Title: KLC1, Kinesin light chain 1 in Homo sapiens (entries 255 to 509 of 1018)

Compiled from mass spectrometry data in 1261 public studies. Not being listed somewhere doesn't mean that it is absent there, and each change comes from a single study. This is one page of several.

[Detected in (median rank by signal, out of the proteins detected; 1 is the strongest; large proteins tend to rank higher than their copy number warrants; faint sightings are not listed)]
HFF-1 cells	#1000 of 4700 (4 studies, 620 to 1700)
BE(2)-C cells	#1100 of 5400 (2 studies)
A-498 cells	#1100 of 5300 (2 studies, 850 to 1400)
U-87 MG cells	#1300 of 7400 (3 studies, 480 to 1800)
meningioma	#500 of 1100 (1 study)
AsPC-1 cells	#960 of 4000 (3 studies, 760 to 1200)
spleen	#870 of 3200 (1 study)
Kasumi-1 cells	#1200 of 5900 (1 study)
pancreatic β-like cell spheroids	#750 of 2400 (1 study)
cortical plate	#780 of 2600 (1 study)
MM6 cells	#1200 of 5900 (1 study)
SW48 cells	#900 of 3400 (1 study)
cardiac fibroblasts	#880 of 3200 (2 studies, 840 to 920)
OKF6/TERT1 cells	#1000 of 4100 (1 study)
MDA-MB-231-LM2 cells	#1200 of 5600 (1 study)
BJ fibroblasts	#780 of 2500 (1 study)
SK-N-SH cells (Homo sapiens with West Nile virus)	#880 of 3200 (1 study)
OVCAR-3 cells	#1300 of 7300 (3 studies, 1300 to 3000)
HCT116 cells	#1100 of 5300 (31 studies, middle half 960 to 1600)
VCaP cells	#1300 of 7100 (1 study)
HFFF-TERT fibroblasts (Homo sapiens with human cytomegalovirus)	#1200 of 5800 (1 study)
aortic smooth muscle cells	#1100 of 5300 (1 study)
KG-1a cells	#1200 of 6000 (1 study)
right atrium	#1100 of 5200 (2 studies, 840 to 1400)
temporal lobe	#970 of 3800 (1 study)
ML-2 cells	#1200 of 5800 (1 study)
SK-N-SH cells	#910 of 3300 (1 study)
Expi293F cells	#930 of 3400 (1 study)
MOLT-4 cells	#1200 of 5600 (2 studies, 1100 to 1300)
NCI-H838 cells	#900 of 3100 (1 study)
A549 cells	#1300 of 6200 (27 studies, middle half 850 to 1400)
lymphoma cell lines	#1500 of 9100 (1 study)
A549 cells (Homo sapiens with Influenza A virus)	#1400 of 7100 (4 studies, 1200 to 1600)
92-1 cells	#880 of 2900 (1 study)
PLB-985 cells	#1300 of 5900 (1 study)
intestinal epithelial cell monolayers	#1200 of 5500 (1 study)
EOL-1 cells	#1300 of 5900 (1 study)
HBEC3-KT cells	#1100 of 4600 (1 study)
iPSC-derived skeletal muscle cells	#560 of 1200 (1 study)
NCI-H2030 cells	#1200 of 5600 (2 studies, 1200 to 1300)
MCF-7 cells	#1100 of 4600 (31 studies, middle half 810 to 1600)
astrocytes (Homo sapiens with Human immunodeficiency virus 1 with Severe acute respiratory syndrome coronavirus 2)	#1200 of 5600 (1 study)
infrarenal aorta	#800 of 2300 (1 study)
OCI-AML5 cells	#1300 of 5900 (1 study)
glioblastoma	#990 of 3600 (7 studies, 640 to 1200)
UM-UC-3 cells	#1100 of 4100 (2 studies, 820 to 1300)
cultured cancer cells	#1500 of 8300 (1 study)
brain microvascular endothelial cells	#1200 of 4900 (5 studies, 820 to 1300)
HCCLM3 cells	#1300 of 5800 (1 study)
iPS cells	#960 of 3400 (5 studies, 880 to 1700)
H1299 cells	#1400 of 7300 (3 studies, 1100 to 1400)
K029A cells	#1300 of 6300 (1 study)
T-ALL cells	#1100 of 4800 (2 studies, 1000 to 1300)
ovarian tumor	#1400 of 7300 (3 studies, 1400 to 2000)
frontal cortex	#980 of 3500 (6 studies, 460 to 1900)
Merkel cell carcinoma xenograft tumor (Homo sapiens with Mus musculus)	#1700 of 11000 (1 study)
NLF cells	#1000 of 3600 (1 study)
GP2d cells	#1300 of 6200 (1 study)
A375 cells	#1300 of 5900 (14 studies, middle half 1100 to 1500)
Caki-2 cells	#960 of 3300 (1 study)
OCI-AML3 cells	#1200 of 5100 (2 studies, 1000 to 1400)
AC16 cells	#1400 of 6500 (2 studies, 980 to 1700)
143B cells	#1100 of 4500 (1 study)
MIA PaCa-2 cells	#1200 of 5000 (12 studies, middle half 980 to 1700)
choroid plexus organoids	#1300 of 6300 (1 study)
OCI-AML2 cells	#1300 of 6100 (1 study)
RS4;11 cells	#1300 of 5800 (1 study)
DLD-1 cells	#1000 of 3800 (9 studies, middle half 880 to 1700)
RPTEC/TERT1 cells	#980 of 3300 (2 studies, 750 to 1200)
iPSC-derived cardiomyocytes	#1200 of 4600 (8 studies, middle half 840 to 1500)
Ishikawa cells	#1200 of 5400 (2 studies, 860 to 1600)
CD34+ hematopoietic stem/progenitor cells	#1400 of 7000 (1 study)
HEK293 cells	#1300 of 5900 (41 studies, middle half 1100 to 1800)
pancreatic tumor	#1500 of 7600 (3 studies, 1100 to 6000)
Panc-1 cells	#1300 of 5600 (8 studies, middle half 950 to 1800)
HEK293T cells	#1300 of 5400 (43 studies, middle half 1000 to 1600)
RERF-LC-KJ cells	#980 of 3300 (1 study)
HEK293T cells (Homo sapiens with Severe acute respiratory syndrome coronavirus 2)	#1200 of 5200 (1 study)
induced pluripotent stem cells	#1400 of 6700 (19 studies, middle half 1100 to 1600)
astrocytes	#1100 of 4000 (3 studies, 840 to 1400)
frontal lobe	#950 of 3000 (1 study)
MCF7-TR cells	#630 of 1300 (1 study)
brown adipocytes	#970 of 3100 (1 study)
HEK293A cells	#1200 of 4400 (1 study)
carotid atherosclerotic plaque	#970 of 3000 (2 studies, 500 to 1400)
microglia	#1500 of 7200 (1 study)
CFPAC-1 cells	#820 of 2200 (2 studies, 770 to 880)
iPSC-derived midbrain progenitor cells	#1400 of 6700 (1 study)
N/TERT keratinocytes	#1200 of 4700 (1 study)
SK-N-BE(2)-C cells	#1200 of 4700 (1 study)
OPM-2 cells	#1600 of 8100 (1 study)
bone marrow mesenchymal progenitor cells	#1000 of 3500 (1 study)
umbilical vein endothelial cells	#1100 of 4100 (6 studies, 820 to 1700)
skin organoid epidermis	#1500 of 7100 (1 study)
ACHN cells	#1000 of 3400 (1 study)
Huh7 cells (Homo sapiens with MERS coronavirus)	#1500 of 6900 (1 study)
stem cell-derived cardiomyocyte aggregates	#1100 of 4000 (1 study)
olfactory neuroepithelial cells	#970 of 2900 (1 study)
MO3.13 cells	#800 of 2000 (3 studies, 620 to 1000)
left atrium	#1300 of 5300 (1 study)
endothelial colony forming cells	#1600 of 8300 (1 study)
triple-negative breast cancer cells	#850 of 2300 (1 study)
gingival crevicular fluid (Homo sapiens with microbial community)	#890 of 2500 (1 study)
LNCaP cells	#1400 of 6100 (6 studies, 1000 to 3000)
CCRF-CEM cells	#1100 of 3600 (1 study)
glomerulus	#730 of 1700 (2 studies, 540 to 920)
gastric cancer cell lines	#1600 of 7500 (1 study)
monocyte-derived mature dendritic cells (Homo sapiens with Human alphaherpesvirus 2)	#1100 of 3900 (1 study)
LS180 cells	#1900 of 11000 (1 study)
perirhinal cortex	#1300 of 4900 (1 study)
RD cells	#1600 of 7700 (2 studies, 1500 to 1700)
Ramos cells	#1200 of 4300 (4 studies, 1100 to 1500)
SK-MEL-2 cells	#1500 of 6600 (1 study)
ME-1 cells	#1400 of 5800 (1 study)
Hs 766T cells	#900 of 2400 (2 studies, 800 to 1000)
KG-1 cells	#1400 of 6000 (1 study)
iPSC-derived microglia	#1500 of 6500 (3 studies, 450 to 2800)
stem cell-derived islets	#1300 of 4700 (1 study)
ACH-3P cells	#940 of 2600 (1 study)
ECRF24 cells	#1100 of 3300 (1 study)
THP-1 cells (Homo sapiens with Semliki Forest virus)	#1300 of 4900 (1 study)
HT-1080 cells	#1300 of 4600 (4 studies, 1100 to 1400)
HUVEC-CS cells	#1400 of 5900 (1 study)
KARPAS-45 cells	#1100 of 3400 (1 study)
HEL92.1.7 cells	#1400 of 5800 (1 study)
HL-60 cells	#1400 of 5700 (3 studies, 820 to 1600)
VL-17A cells	#1500 of 6100 (1 study)
Huh7 cells	#1600 of 7300 (10 studies, middle half 1400 to 2200)
fibroblasts (Homo sapiens with Human betaherpesvirus 5)	#1500 of 6900 (1 study)
HSB-2 cells	#1100 of 3300 (1 study)
HSMM-C3 cells	#1200 of 4100 (1 study)
MFM223 and MDA-MB-231 cells	#1600 of 6900 (1 study)
LX-2 cells	#1600 of 7300 (2 studies, 1300 to 2000)
embryonic stem cells	#1600 of 7100 (6 studies, 670 to 1900)
SW620 cells	#1600 of 6700 (4 studies, 1000 to 2000)
mitral valve	#1000 of 3000 (1 study)
U251 cells	#1600 of 6600 (2 studies, 1500 to 1600)
activated CD4+ T cells	#1100 of 3400 (1 study)
NT2-D1 cells	#1300 of 4800 (1 study)
enteroids	#1500 of 6300 (1 study)
Calu-3 cells (Homo sapiens with Severe acute respiratory syndrome coronavirus 2)	#1600 of 7400 (4 studies, 920 to 2600)
SUM159PT cells	#1400 of 5600 (5 studies, 400 to 2100)
pancreatic cancer cell lines	#1100 of 3500 (1 study)
colon submucosa/wall	#1000 of 3000 (1 study)
LN-229 cells	#850 of 2000 (2 studies, 450 to 1200)
Huh7 cells (Homo sapiens with Severe acute respiratory syndrome coronavirus 2)	#1500 of 5900 (2 studies, 590 to 2300)
A2780 cells	#1500 of 6100 (4 studies, 580 to 2500)
LOUCY cells	#1200 of 3600 (1 study)
BT-474 cells	#1500 of 5800 (4 studies, 480 to 1700)
U1 cells (Homo sapiens with Human immunodeficiency virus 1)	#1500 of 6400 (1 study)
patient-derived glioblastoma cells	#1200 of 4100 (1 study)
myotubes	#970 of 2500 (3 studies, 680 to 1500)
trophectoderm stem cells	#1100 of 3000 (1 study)
NCH82 cells	#990 of 2600 (1 study)
PANC-1 and stellate cell co-culture	#910 of 2200 (1 study)
cardiac microtissue	#1100 of 3300 (1 study)
WM-266-4 cells	#960 of 2500 (1 study)
LPS141 cells	#1600 of 6600 (1 study)
THP-1 macrophages	#1400 of 5200 (8 studies, middle half 740 to 1700)
monocyte-derived dendritic cells	#900 of 2100 (1 study)
HMEC-1 cells	#1100 of 3300 (1 study)
intermediate monocytes	#1200 of 4100 (1 study)
monocytes	#1100 of 2900 (4 studies, 880 to 1200)
differentiated SH-SY5Y cells	#710 of 1300 (1 study)
MOLM-13 cells	#1500 of 5800 (3 studies, 760 to 2300)
SIG-M5 cells	#1500 of 5800 (1 study)
podocytes	#970 of 2400 (1 study)
monocyte-derived mature dendritic cells (Homo sapiens with Human alphaherpesvirus 1)	#1200 of 3900 (1 study)
thoracic aorta	#1600 of 6800 (1 study)
A549-ACE2 cells (Homo sapiens with Severe acute respiratory syndrome-related coronavirus)	#1500 of 5700 (1 study)
WPMY-1 cells	#1100 of 3100 (1 study)
HFE cells	#810 of 1700 (1 study)
mature monocyte-derived dendritic cells (Homo sapiens with human herpesvirus 2)	#1200 of 3800 (1 study)
mature monocyte-derived dendritic cells	#1200 of 3800 (1 study)
IMR-32 cells	#1100 of 3200 (1 study)
ovarian carcinoma	#1300 of 4400 (1 study)
Jurkat cells	#1500 of 5600 (17 studies, middle half 1100 to 1700)
nasal epithelium ALI culture (Homo sapiens with Severe acute respiratory syndrome coronavirus 2)	#1300 of 4300 (1 study)
nasal epithelium ALI culture	#1300 of 4300 (1 study)
HCT-15 cells	#1500 of 5900 (2 studies, 1100 to 2000)
BT40 cells	#1400 of 4600 (1 study)
trigeminal ganglion	#960 of 2300 (1 study)
monocyte-derived mature dendritic cells	#1300 of 3900 (1 study)
EGI-1 cells	#1500 of 5800 (1 study)
NCI-H1975 cells	#1500 of 5500 (2 studies, 1300 to 1700)
metastatic pancreatic ductal adenocarcinoma tumor	#1700 of 7000 (1 study)
neutrophils	#1100 of 2900 (5 studies, 690 to 1300)
CHME3 cells	#1300 of 3800 (1 study)
A375R cells	#1500 of 5600 (1 study)
HPAC cells	#1000 of 2400 (3 studies, 820 to 1000)
monocytes (Homo sapiens with Zika virus)	#1100 of 2800 (1 study)
iPSC-derived podocytes	#1200 of 3400 (1 study)
Caco-2 cells (Homo sapiens with Severe acute respiratory syndrome coronavirus 2)	#1500 of 5100 (4 studies, 560 to 2000)
B cells	#1400 of 4900 (2 studies, 810 to 2000)
NCM460 cells	#750 of 1300 (1 study)
SNU-423 cells	#1700 of 6600 (1 study)
RKO cells	#1400 of 4700 (8 studies, middle half 1200 to 1400)
LUHMES cells	#1400 of 4700 (2 studies, 1100 to 1700)
white matter	#920 of 2000 (6 studies, 470 to 1100)
medulla oblongata	#1100 of 2900 (1 study)
ERα-CALUX cells	#1400 of 4700 (1 study)
keratinocytes	#1300 of 4100 (6 studies, 860 to 1900)
pancreatic cancer cells	#1600 of 6300 (3 studies, 1400 to 2500)
SiHa cells (Homo sapiens with Human papillomavirus type 16)	#1300 of 3900 (1 study)
ALL-SIL cells	#1200 of 3300 (1 study)
U937 cells	#1600 of 5800 (5 studies, 650 to 2000)
KM12SM cells	#1700 of 6700 (1 study)
CHLA-266 cells	#1100 of 2700 (1 study)
SW480 cells	#1700 of 6900 (7 studies, 370 to 3100)
QBI-293 cells	#1700 of 7000 (1 study)
HPB-ALL cells	#1200 of 3200 (1 study)
PL-21 cells	#1600 of 5700 (1 study)
U2OS cells	#1500 of 5400 (17 studies, middle half 1200 to 1800)
KM12C cells	#1700 of 6800 (1 study)
MOLT-16 cells	#1200 of 3400 (1 study)
olfactory bulb	#1200 of 3000 (2 studies, 560 to 1800)
293T cells (Homo sapiens with Severe acute respiratory syndrome coronavirus 2)	#1800 of 7600 (1 study)
testicular peritubular cells	#720 of 1200 (1 study)
CA1 region of hippocampus	#1500 of 5300 (1 study)
H441 cells	#1800 of 7600 (3 studies, 1200 to 2100)
PSN1 cells	#2000 of 8900 (1 study)
colon	#1400 of 4400 (3 studies, 1000 to 2300)
SD-1 cells	#1600 of 5700 (1 study)
induced regulatory T cells	#1300 of 3500 (1 study)
SEM cells	#1900 of 8100 (1 study)
HPAF-II cells	#1100 of 2700 (3 studies, 1100 to 1200)
293T cells	#1600 of 5400 (2 studies, 1300 to 1800)
motor cortex	#1200 of 3000 (1 study)
C-28/I2 cells	#1300 of 3800 (1 study)
HCC1937 cells	#1400 of 4100 (1 study)
HEL cells	#1600 of 5500 (1 study)
NCI-H1650 cells	#1300 of 3300 (1 study)
breast	#1800 of 6600 (2 studies, 980 to 2500)
SNU-475 cells	#700 of 1000 (1 study)
A673 cells	#1700 of 5900 (2 studies, 1100 to 2200)
brainstem	#1400 of 4000 (1 study)
OMM2.5 cells	#1300 of 3400 (1 study)
T24 cells	#1200 of 3000 (3 studies, 760 to 1900)
iris	#1200 of 2800 (1 study)
anterior lens capsule	#1600 of 5500 (1 study)
PNT1A cells	#1600 of 5300 (1 study)
H1975 cells	#1200 of 3000 (1 study)
leukemic stem/progenitor cells	#2000 of 7800 (1 study)
RPMI-8226 cells	#1700 of 6200 (2 studies, 1200 to 2300)
SK-HEP-1 cells	#1300 of 3600 (1 study)
22Rv1 cells	#1600 of 5200 (7 studies, 1200 to 2100)
LS174T cells	#1500 of 4700 (2 studies, 1000 to 2000)
lymphoblastoid cells	#1300 of 3600 (2 studies, 1300 to 1400)
451Lu cells	#1400 of 4000 (1 study)
pancreatic islets	#1600 of 5200 (2 studies, 1500 to 1700)
BEAS-2B cells	#1600 of 5200 (2 studies, 1500 to 1700)
BT-20 cells	#1700 of 6000 (2 studies, 1100 to 2400)
PEER cells	#1300 of 3400 (1 study)
memory T cells	#1700 of 5500 (1 study)
THP-1 cells (Homo sapiens with Mycobacterium marinum)	#1200 of 3100 (1 study)